# RRM domain-containing protein (CELE_W05F2.6) in Caenorhabditis elegans

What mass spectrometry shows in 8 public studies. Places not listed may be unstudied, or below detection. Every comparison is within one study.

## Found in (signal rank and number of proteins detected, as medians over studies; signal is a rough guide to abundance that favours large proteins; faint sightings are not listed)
  gonad | rank 1300 of 2700 (1 study)
  young adult | rank 2200 of 5400 (1 study)
  whole animal | rank 3000 of 5000 (3 studies, 2700 to 4100)

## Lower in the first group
  day 5 vs day 1 of adulthood, wild type, in whole adult C. elegans worms: quantified only in WT day 1 (n=4)

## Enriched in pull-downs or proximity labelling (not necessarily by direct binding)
  unmodified C RNA bait vs beads only, in streptavidin bead pull-downs from gravid adult Caenorhabditis elegans lysate: quantified only in unmodified C (n=3)
  UV-crosslinked vs non-crosslinked oligo(dT) capture, vhl-1(ok161) mutant, in oligo(dT) pull-downs from young adult vhl-1(ok161) mutant Caenorhabditis elegans worms: quantified only in vhl-1 crosslinked (n=2)

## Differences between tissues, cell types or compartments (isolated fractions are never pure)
  gonad vs intestine, tissue pooled from five worms, in Caenorhabditis elegans: 29× higher (n=4)